## Akkermansia muciniphila Amuc_1282 – Peptidyl-prolyl cis-trans isomerase [B2URM2]

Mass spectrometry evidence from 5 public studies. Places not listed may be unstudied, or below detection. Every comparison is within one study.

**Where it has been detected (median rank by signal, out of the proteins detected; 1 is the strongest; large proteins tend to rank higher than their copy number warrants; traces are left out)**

- cultured cells [#250 of 710 (3 studies, 32 to 290)]
- feces (Mus musculus with Bacteroides caecimuris with Akkermansia muciniphila) [#1200 of 3900 (1 study)]

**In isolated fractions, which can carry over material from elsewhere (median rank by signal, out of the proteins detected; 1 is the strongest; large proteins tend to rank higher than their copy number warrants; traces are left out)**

- cultured cells, EV-free supernatant [#4 of 1000 (1 study)]
- cultured cells, extracellular vesicles [#350 of 1200 (1 study)]

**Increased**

- feces of gnotobiotic mice colonized with Bacteroides caecimuris; added Akkermansia muciniphila vs Bacteroides caecimuris alone, in control mice: quantified only in wild type, +Akkermansia (n=6)
- feces of gnotobiotic mice colonized with Bacteroides caecimuris; added Akkermansia muciniphila vs Bacteroides caecimuris alone, in Hsp60-deleted mice: quantified only in Hsp60 deletion, +Akkermansia (n=6)

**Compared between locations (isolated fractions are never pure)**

- secreted fractions of Akkermansia muciniphila culture medium; extracellular vesicles vs EV-free supernatant: 28-fold lower (n=3)